**Chlorocebus sabaeus CWC25, CWC25 spliceosome associated protein homolog**

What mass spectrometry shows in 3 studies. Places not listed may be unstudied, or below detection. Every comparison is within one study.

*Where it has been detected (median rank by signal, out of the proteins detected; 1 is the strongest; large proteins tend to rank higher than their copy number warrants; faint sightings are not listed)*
Vero E6 cells (Chlorocebus sabaeus with Severe acute respiratory syndrome coronavirus 2)  #2900 of 5200 (2 studies, 1700 to 4100)
Vero E6 cells  #2900 of 5100 (2 studies, 2200 to 3600)
COS-7 cells  #4100 of 7900 (1 study)